# Polar metabolites in the heart of wild-type female mice

Hearts from wild-type female mice were snap-frozen, and small polar metabolites were extracted in cold methanol and measured by targeted HILIC LC-MS in positive mode. The animals were controls in a study of mouse models with partial loss of frataxin, a mitochondrial protein needed for iron-sulfur cluster assembly whose deficiency causes Friedreich ataxia and its cardiomyopathy.

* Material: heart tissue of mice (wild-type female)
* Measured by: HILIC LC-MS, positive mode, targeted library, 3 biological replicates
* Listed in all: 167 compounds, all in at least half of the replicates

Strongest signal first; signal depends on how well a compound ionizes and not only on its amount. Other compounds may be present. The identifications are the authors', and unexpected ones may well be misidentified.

* Creatine
* Acetylcarnitine
* Glutamine
* Taurine
* Glutamic acid
* Lactic acid
* Carnitine
* Adenosine
* AMP
* Phosphorylcholine
* Succinic acid
* Betaine
* Malic acid
* CAR 4:0
* Citrulline
* CAR 3:0
* Glycerophosphocholine
* Choline
* Glycerol 3-phosphate
* Nicotinamide
* NAD+
* Proline
* Alanine
* Hypoxanthine
* Arginine
* Aspartic acid
* Leucine
* Lysine
* Adenine
* Creatinine
* Phenylalanine
* Glycine
* Glutathione
* Histidine
* Phosphocreatine
* Citric acid
* Valine
* Inosine
* 4-Trimethylammoniobutanoic acid
* N6,N6,N6-Trimethyllysine
* Threonine
* Methionine
* Isoleucine
* Asparagine
* Pantothenic acid
* Glutathione disulfide
* Phosphoethanolamine
* IMP
* Homoserine
* ADP
* NADH
* N-Acetylaspartic acid
* Uridine
* S-Adenosylmethionine
* GMP
* CDP-choline
* CAR 6:0
* Tryptophan
* Fumaric acid
* 3-Methylhistidine
* CAR 5:0
* Serine
* Cytidine
* Pipecolic acid
* Carnosine
* Xanthine
* Glucose 6-phosphate
* Gluconic acid
* Pyroglutamic acid
* Tyrosine
* ADMA
* D-2-Hydroxyglutaric acid
* UDP-N-acetylglucosamine
* Galactonic acid
* 1-Methylnicotinamide
* cis-Aconitic acid
* Fructose 6-phosphate
* Uric acid
* Uracil
* Allantoin
* Coenzyme A
* UDP-glucose
* ATP
* Guanosine
* UMP
* Ribulose 5-phosphate
* FAD
* Glyceric acid
* Caprylic acid
* Hypotaurine
* CMP
* 4-Hydroxyproline
* Glucose
* CDP-ethanolamine
* Argininosuccinic acid
* Palmitic acid
* 2-Hydroxyvaleric acid
* Pyruvic acid
* Ornithine
* Ribose 5-phosphate
* 2-Oxoglutaric acid
* NADP+
* Nicotinamide riboside
* 3-Phosphoglyceric acid
* Cytosine
* N-Acetylalanine
* Hippuric acid
* Thiamine
* 2-Hydroxycaproic acid
* NADPH
* 3-Hydroxy-3-methylglutaric acid
* Indoxyl sulfate
* GDP
* NMN
* Urocanic acid
* Deoxyuridine
* Imidazoleacetic acid
* Aminoadipic acid
* S-Adenosylhomocysteine
* Deoxyadenosine
* Thymidine
* Guanine
* Glucosamine 6-phosphate
* Acetyl-CoA
* UDP
* Thiamine monophosphate
* N6-Acetyllysine
* N-Acetylornithine
* Phosphoenolpyruvic acid
* Thymine
* Sedoheptulose 7-phosphate
* Fructose
* N-Acetylglucosamine 1-phosphate
* N-Acetylmethionine
* Kynurenine
* Glucuronic acid
* N-Formylmethionine
* N-Acetylputrescine
* Orotic acid
* UDP-glucuronic acid
* cAMP
* GDP-glucose
* ADP-glucose
* Cystathionine
* AICAR
* Guanidoacetic acid
* N-Acetylglutamic acid
* TMP
* Glyceraldehyde 3-phosphate
* N-Acetylglutamine
* Indolelactic acid
* Purine
* Deoxyribose 5-phosphate
* N-Acetylaspartylglutamic acid
* N-Acetylcysteine
* N-Acetylasparagine
* Erythrose 4-phosphate
* Carbamoylaspartic acid
* CDP
* 6-Phosphogluconic acid
* Ribose
* Deoxyinosine
* UTP
* Riboflavin
* N-Acetyltryptophan
* Phosphoserine
* 1-Methyladenosine

Creatine, acetylcarnitine, taurine and carnitine rank near the top, consistent with cardiac muscle's reliance on the creatine shuttle and fatty-acid oxidation, and taurine is well known to be very abundant in the heart. Phosphocreatine and ATP rank well below creatine and AMP. High-energy phosphates break down within seconds of tissue removal, so their levels here may not reflect those in the living heart.